Rattus norvegicus Paqr9 Progestin and adipoQ receptor family member 9

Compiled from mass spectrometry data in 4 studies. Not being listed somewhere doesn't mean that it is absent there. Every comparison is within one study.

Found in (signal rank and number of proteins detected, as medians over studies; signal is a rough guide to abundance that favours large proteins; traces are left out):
primary hepatocytes; #1400 of 2200 (1 study)
liver; #2100 of 4100 (2 studies, 2100 to 2200)

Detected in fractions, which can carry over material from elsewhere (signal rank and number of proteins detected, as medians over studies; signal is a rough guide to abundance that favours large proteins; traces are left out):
liver, microsomes; #1300 of 5400 (1 study)